Title: GLYMA_02G090800 W2 domain-containing protein in Glycine max

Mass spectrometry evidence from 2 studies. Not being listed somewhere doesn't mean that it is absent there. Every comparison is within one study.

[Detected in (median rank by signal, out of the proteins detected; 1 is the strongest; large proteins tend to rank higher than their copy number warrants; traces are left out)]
- leaf — #2900 of 7200 (1 study)
- root — #3100 of 5500 (1 study)

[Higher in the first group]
- flooding (2 days) vs non-flooded, in wild type — roots including hypocotyl of 4-day-old soybean seedlings, cultivar Enrei — 1.6x (n=3)